Phospholysine phosphohistidine inorganic pyrophosphate phosphatase (LHPP) in Macaca mulatta [H9EW11]

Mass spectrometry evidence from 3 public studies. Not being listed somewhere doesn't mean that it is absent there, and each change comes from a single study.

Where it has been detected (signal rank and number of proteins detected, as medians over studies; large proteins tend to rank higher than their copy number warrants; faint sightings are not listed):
- primary visual cortex — #410 of 1200 (1 study)
- dorsolateral prefrontal cortex — #410 of 1100 (1 study)
- hypothalamus — #1000 of 6100 (1 study)
- seminal plasma — #580 of 1600 (1 study)
- hippocampus — #1200 of 5800 (1 study)
- femoral artery — #1100 of 3500 (1 study)
- supramarginal gyrus — #1500 of 6200 (1 study)
- pancreas — #1500 of 5300 (1 study)
- superior temporal gyrus — #1700 of 6000 (1 study)
- frontal pole — #1800 of 6000 (1 study)
- lung — #1800 of 6200 (1 study)
- liver — #1700 of 4900 (1 study)
- fallopian tube — #2200 of 6400 (1 study)
- stomach — #2300 of 6600 (1 study)
- adrenal gland — #2400 of 7100 (1 study)
- femoral vein — #1700 of 3300 (1 study)
- ileocecum — #2300 of 5300 (1 study)
- aortic arch — #2200 of 4800 (1 study)
- spleen — #2600 of 6400 (1 study)
- pituitary gland — #2800 of 7200 (1 study)
- skin of back — #2500 of 5300 (1 study)
- uterus — #2600 of 4800 (1 study)
- carotid artery — #2500 of 4500 (1 study)
- duodenum — #2900 of 5900 (1 study)
- facial skin — #2400 of 3400 (1 study)
- ovary — #2800 of 4400 (1 study)
- thyroid gland — #3300 of 5000 (1 study)
- kidney — #3700 of 5900 (1 study)
- thymus — #4100 of 6800 (1 study)